## Homo sapiens CBL – E3 ubiquitin-protein ligase CBL (entries 1 to 205 of 617)

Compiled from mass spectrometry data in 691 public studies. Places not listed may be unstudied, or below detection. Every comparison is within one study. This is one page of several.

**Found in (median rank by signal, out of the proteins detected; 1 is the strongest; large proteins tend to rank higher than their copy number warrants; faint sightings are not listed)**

- 1321N1 cells | rank 850 of 11000 (1 study)
- CD4+ CAR-T cells | rank 690 of 5100 (1 study)
- A375R cells | rank 1000 of 5600 (1 study)
- THP-1 cells (Homo sapiens with Semliki Forest virus) | rank 990 of 4900 (1 study)
- blood neutrophils | rank 840 of 3500 (10 studies, middle half 750 to 1300)
- THP-1 cells (Homo sapiens with Mycobacterium marinum) | rank 800 of 3100 (1 study)
- patient-derived glioblastoma cells | rank 950 of 4100 (1 study)
- THP-1 macrophages (Homo sapiens with Vaccinia virus) | rank 1300 of 7200 (1 study)
- HEK293 Flp-In cells | rank 1400 of 8400 (1 study)
- bronchoalveolar lavage fluid | rank 1000 of 4600 (1 study)
- metastatic pancreatic ductal adenocarcinoma tumor | rank 1300 of 7000 (1 study)
- KBM-7 cells | rank 1400 of 7500 (1 study)
- testis | rank 1200 of 5700 (1 study)
- OCI-Ly1 cells | rank 1500 of 7900 (1 study)
- HMy2.C1R cells | rank 1500 of 7700 (1 study)
- chorionic villi | rank 660 of 1500 (1 study)
- intermediate monocytes | rank 1100 of 4100 (1 study)
- U1 cells (Homo sapiens with Human immunodeficiency virus 1) | rank 1400 of 6400 (1 study)
- urinary bladder | rank 710 of 1600 (1 study)
- stem cell-derived cerebral organoids | rank 1300 of 5600 (1 study)
- trophoblast stem cells | rank 1300 of 4400 (1 study)
- NCI-H929 cells | rank 1800 of 8500 (1 study)
- Caco-2 cells | rank 1600 of 6800 (3 studies, 1500 to 2400)
- THP-1 cells | rank 1300 of 4400 (20 studies, middle half 880 to 2000)
- JJN-3 cells | rank 1900 of 8400 (1 study)
- GSC456 glioblastoma stem cells | rank 1700 of 7000 (1 study)
- blood platelets | rank 1200 of 3700 (2 studies, 1100 to 1400)
- neutrophils | rank 1100 of 3100 (4 studies, 680 to 1500)
- OVCAR-8 cells | rank 1600 of 6300 (2 studies, 1400 to 1800)
- CD4+CCR6+ T cells | rank 1500 of 5000 (1 study)
- low-density neutrophils | rank 1200 of 3200 (1 study)
- PSN1 cells | rank 2000 of 8900 (1 study)
- U251 cells | rank 1800 of 6600 (2 studies, 1400 to 2100)
- naive T cells | rank 1600 of 5400 (1 study)
- endothelial cells | rank 1400 of 4300 (1 study)
- OCI-AML2 cells | rank 1600 of 5200 (2 studies)
- THP-1 macrophages | rank 1600 of 5500 (7 studies, 950 to 2400)
- COR-L24 cells | rank 2000 of 8500 (1 study)
- sputum | rank 1100 of 2600 (1 study)
- iPSC-derived microglia | rank 1800 of 6700 (2 studies, 1400 to 2300)
- T24 cells | rank 2000 of 7700 (2 studies, 1400 to 2600)
- NALM-6 cells | rank 2100 of 8100 (1 study)
- Panc-1 cells | rank 1900 of 6600 (5 studies, 1300 to 2900)
- embryonic stem cells | rank 2000 of 7200 (5 studies, 1200 to 3000)
- Flp-In 293 cells | rank 2100 of 7700 (1 study)
- HL-60 cells | rank 1800 of 5500 (4 studies, 870 to 3400)
- neuroepithelial stem cells | rank 1300 of 3200 (1 study)
- SKM-1 cells | rank 1800 of 6000 (1 study)
- dental pulp stem cells | rank 1600 of 4400 (1 study)
- A1847 cells | rank 1600 of 4400 (1 study)
- induced neurons | rank 2000 of 6700 (4 studies, 1300 to 2400)
- TEX cells | rank 2000 of 6800 (1 study)
- memory T cells | rank 1800 of 5500 (1 study)
- lymphoma cell lines | rank 2400 of 9100 (1 study)
- SUP-T1 cells | rank 1400 of 3100 (1 study)
- brain | rank 1800 of 5100 (3 studies, 1100 to 3100)
- iPSC-derived neurons | rank 2000 of 6800 (6 studies, 1300 to 2600)
- lentoid bodies | rank 2300 of 8700 (1 study)
- head and neck squamous cell carcinoma tumor | rank 2400 of 9200 (1 study)
- KARPAS-45 cells | rank 1500 of 3400 (1 study)
- induced pluripotent stem cells | rank 2200 of 7700 (15 studies, middle half 1800 to 2400)
- LOUCY cells | rank 1600 of 3600 (1 study)
- brain organoids (Homo sapiens with Oropouche virus) | rank 1900 of 5200 (1 study)
- colon cancer cells | rank 2000 of 6100 (1 study)
- 3D bone model | rank 1500 of 3300 (1 study)
- monocytes | rank 1400 of 2900 (4 studies, 1100 to 1900)
- RC-K8 cells | rank 2300 of 7800 (1 study)
- tonsil | rank 1800 of 5000 (1 study)
- iPSC-derived cortical neurons | rank 1900 of 5500 (2 studies, 1800 to 2100)
- LGG275 astrocytoma cells | rank 1900 of 5300 (1 study)
- RKO cells | rank 2000 of 5600 (8 studies, middle half 1800 to 2500)
- BT-549 cells | rank 2200 of 7000 (3 studies, 1400 to 2300)
- SIG-M5 cells | rank 2000 of 5800 (1 study)
- ME-1 cells | rank 2000 of 5800 (1 study)
- thymus | rank 1500 of 3100 (1 study)
- OCI-AML5 cells | rank 2100 of 5900 (1 study)
- mesangial cells | rank 2200 of 6800 (1 study)
- iPSC-derived neuronal cells | rank 2300 of 7600 (1 study)
- NCI-H292 cells | rank 2100 of 6000 (1 study)
- AMO-1 cells | rank 2000 of 5300 (1 study)
- conventional CD4+ T cells | rank 1500 of 3000 (1 study)
- peripheral blood mononuclear cells | rank 2100 of 5900 (5 studies, 1200 to 2800)
- CD3+ T cells | rank 1500 of 3100 (1 study)
- platelets | rank 1600 of 3500 (4 studies, 1100 to 1900)
- mature monocyte-derived dendritic cells (Homo sapiens with human herpesvirus 2) | rank 1700 of 3800 (1 study)
- white matter | rank 2300 of 6900 (1 study)
- NB4 cells | rank 1900 of 4900 (2 studies, 1300 to 2500)
- iPSC-derived macrophages | rank 2000 of 5300 (3 studies, 1900 to 6000)
- iPS cells | rank 2300 of 7100 (2 studies, 2100 to 2500)
- MO3.13 cells | rank 1600 of 3100 (1 study)
- SCC13 cells | rank 1800 of 4400 (1 study)
- Panc 10.05 cells | rank 2100 of 5500 (1 study)
- kidney endothelial cells | rank 2600 of 8500 (1 study)
- monocyte-derived mature dendritic cells (Homo sapiens with Human alphaherpesvirus 2) | rank 1800 of 3900 (1 study)
- HEK293T cells (Homo sapiens with Severe acute respiratory syndrome coronavirus 2) | rank 2000 of 5200 (1 study)
- HUVEC-CS cells | rank 2200 of 5900 (1 study)
- decidua | rank 1200 of 1900 (1 study)
- MRC-5 cells (Homo sapiens with Simian adenovirus Y25 with Severe acute respiratory syndrome coronavirus 2) | rank 2200 of 5900 (1 study)
- neural stem cells | rank 2600 of 8400 (2 studies, 2200 to 3000)
- iPSC-derived astrocytes (Homo sapiens with JC polyomavirus) | rank 2500 of 7600 (1 study)
- cardiac endothelial cells | rank 2600 of 8400 (1 study)
- prostate cancer cells | rank 2600 of 8400 (2 studies, 870 to 4400)
- lung endothelial cells | rank 2700 of 8500 (1 study)
- IMR-90 cells | rank 2500 of 7500 (1 study)
- iPSC-derived neural cells | rank 2600 of 8300 (1 study)
- monocyte-derived macrophages | rank 2200 of 5700 (6 studies, 1100 to 2800)
- iPSC-derived cardiomyocyte differentiation culture | rank 1900 of 4400 (1 study)
- pluripotent stem cell-derived neurons | rank 1900 of 4100 (1 study)
- SW480 cells | rank 2500 of 7400 (6 studies, 1700 to 3200)
- mammary epithelial and breast cancer cell lines | rank 1900 of 4300 (1 study)
- OPM-2 cells | rank 2700 of 8100 (1 study)
- SW620 cells | rank 2400 of 6800 (3 studies, 2300 to 2900)
- MRC-5 cells | rank 2000 of 4700 (2 studies, 1900 to 2200)
- regulatory T cells | rank 1700 of 3100 (1 study)
- CCRF-CEM cells | rank 1800 of 3600 (1 study)
- iPSC-derived endothelial cells | rank 2400 of 6700 (1 study)
- LP-1 cells | rank 2700 of 8100 (1 study)
- motor cortex | rank 1700 of 3000 (1 study)
- cortical organoids | rank 2100 of 4900 (4 studies, 2000 to 2200)
- SaOS-2 cells | rank 2500 of 7000 (1 study)
- NT2-D1 cells | rank 2100 of 4800 (1 study)
- Caco-2 cells (Homo sapiens with Severe acute respiratory syndrome coronavirus 2) | rank 2400 of 6100 (2 studies, 2300 to 2500)
- PLB-985 cells | rank 2400 of 5900 (1 study)
- CD8+ T cell clones | rank 1600 of 2800 (1 study)
- MDA-MB-468 cells | rank 2500 of 6700 (3 studies, 1900 to 3200)
- hTERT RPE-1 cells | rank 2700 of 7800 (2 studies, 2500 to 3000)
- BT40 cells | rank 2100 of 4600 (1 study)
- NCI-H1568 cells | rank 2600 of 7200 (1 study)
- BJ-5ta cells | rank 2500 of 6400 (1 study)
- SK-N-BE(2) cells | rank 2500 of 6600 (2 studies, 1900 to 3200)
- bronchial epithelial cells (Homo sapiens with Severe acute respiratory syndrome coronavirus 2) | rank 2300 of 5400 (1 study)
- NB1 cells | rank 2900 of 8300 (2 studies, 2800 to 2900)
- brain endothelial cells | rank 2900 of 8500 (1 study)
- monocyte-derived mature dendritic cells | rank 2000 of 3900 (1 study)
- DKFZ-BT40 cells | rank 2400 of 5600 (1 study)
- H9 embryonic stem cells | rank 2100 of 4600 (1 study)
- kidney tubular epithelial cells | rank 3000 of 9200 (1 study)
- brain microvascular endothelial cells | rank 2200 of 4900 (5 studies, 2100 to 2600)
- HSB-2 cells | rank 1800 of 3300 (1 study)
- placenta barrier model | rank 2700 of 7000 (1 study)
- A2780 cells | rank 2700 of 7300 (3 studies, 2600 to 3000)
- HUVEC | rank 2800 of 7500 (4 studies, 2400 to 3500)
- KG-1a cells | rank 2500 of 6000 (1 study)
- AML blasts | rank 2300 of 5000 (1 study)
- MOLT-4 cells | rank 2400 of 5600 (2 studies, 1900 to 2900)
- UM-UC-3 cells | rank 2100 of 4100 (2 studies, 1400 to 2800)
- macrophages | rank 1900 of 3600 (2 studies, 1900 to 2000)
- ChiPS4 cells | rank 2000 of 3900 (1 study)
- HEK293A cells | rank 2200 of 4400 (1 study)
- PC-3 cells | rank 2700 of 6900 (7 studies, 2000 to 3700)
- SK-MEL-28 cells | rank 3400 of 11000 (1 study)
- blood outgrowth endothelial cells | rank 3000 of 8300 (1 study)
- Jurkat cells | rank 2700 of 6700 (12 studies, middle half 1400 to 3200)
- CD8+ T cells | rank 1700 of 2600 (3 studies, 1400 to 1800)
- LS1034 cells | rank 2900 of 7900 (1 study)
- trophectoderm-like cells | rank 3100 of 8600 (1 study)
- N/TERT keratinocytes | rank 2300 of 4700 (1 study)
- colorectal tumor | rank 3000 of 8000 (2 studies, 2700 to 3200)
- Ramos cells | rank 2500 of 5500 (4 studies, 2100 to 3200)
- iPSC-derived dopaminergic neurons | rank 3100 of 8800 (1 study)
- JHOC-5 cells | rank 2800 of 6900 (2 studies, 2300 to 3200)
- CD8+ CAR-T cells | rank 2700 of 6400 (1 study)
- MOLT-16 cells | rank 1900 of 3400 (1 study)
- SH-SY5Y cells | rank 2900 of 7500 (11 studies, middle half 2500 to 3200)
- A375 cells | rank 2700 of 6200 (9 studies, middle half 2300 to 3100)
- Patu-T cells | rank 1800 of 2800 (1 study)
- monocytes (Homo sapiens with Zika virus) | rank 1800 of 2800 (1 study)
- monocyte-derived mature dendritic cells (Homo sapiens with Human alphaherpesvirus 1) | rank 2100 of 3900 (1 study)
- T cells | rank 2100 of 3700 (5 studies, 1200 to 2500)
- differentiated neural progenitor cells | rank 2600 of 5900 (1 study)
- DU145 cells | rank 2700 of 6200 (2 studies, 2000 to 3300)
- pancreatic cancer cells | rank 2900 of 7000 (2 studies, 2100 to 3600)
- LM2 cells | rank 2900 of 7400 (1 study)
- T-REx-293 cells | rank 2900 of 7100 (2 studies, 2600 to 3200)
- cervical squamous cell carcinoma cells | rank 2700 of 6300 (1 study)
- NCI-H660 cells | rank 3300 of 9500 (1 study)
- Hs 578T cells | rank 2600 of 5600 (2 studies, 1900 to 3300)
- bronchial epithelial cells (Homo sapiens with Severe acute respiratory syndrome-related coronavirus) | rank 2500 of 5400 (1 study)
- MM.1S cells | rank 2700 of 6100 (6 studies, 1300 to 3100)
- ALL-SIL cells | rank 2000 of 3300 (1 study)
- keratinocytes | rank 2300 of 4200 (1 study)
- PEER cells | rank 2000 of 3400 (1 study)
- endothelial colony forming cells | rank 3200 of 8300 (1 study)
- embryoid bodies | rank 3000 of 7200 (1 study)
- cancer-associated fibroblasts | rank 2900 of 6700 (2 studies, 2700 to 3100)
- CD4+ T cells | rank 3100 of 7700 (2 studies, 1700 to 4500)
- neural progenitor cells | rank 3000 of 7300 (3 studies, 2900 to 3600)
- HCT116 cells | rank 2800 of 6500 (20 studies, middle half 2600 to 3600)
- NCH82 cells | rank 1800 of 2600 (1 study)
- bronchial epithelial cells | rank 2600 of 5500 (1 study)
- HEK293T cells | rank 2800 of 6200 (27 studies, middle half 2500 to 3500)
- skin fibroblasts | rank 2500 of 5000 (4 studies, 2200 to 6300)
- H1299 cells | rank 3000 of 7300 (3 studies, 2100 to 3800)
- mature monocyte-derived dendritic cells | rank 2200 of 3800 (1 study)
- microglia | rank 3000 of 7200 (1 study)
- kidney | rank 2400 of 4600 (2 studies, 2000 to 2900)
- LX-2 cells | rank 3100 of 7300 (2 studies, 2700 to 3400)
- cerebral organoids | rank 2900 of 6500 (6 studies, 2400 to 3900)
- A673 cells | rank 2800 of 5900 (2 studies, 2600 to 2900)
- telencephalic organoids | rank 2800 of 5900 (1 study)
- glioblastoma cells | rank 3100 of 7200 (3 studies, 2900 to 3700)
- liver endothelial cells | rank 3300 of 8400 (1 study)
- SNU-C5 cells (Homo sapiens with Escherichia coli) | rank 3400 of 9100 (1 study)
- SUM159PT cells | rank 2800 of 6000 (4 studies, 2200 to 3500)
- synovial fibroblasts | rank 2800 of 6000 (1 study)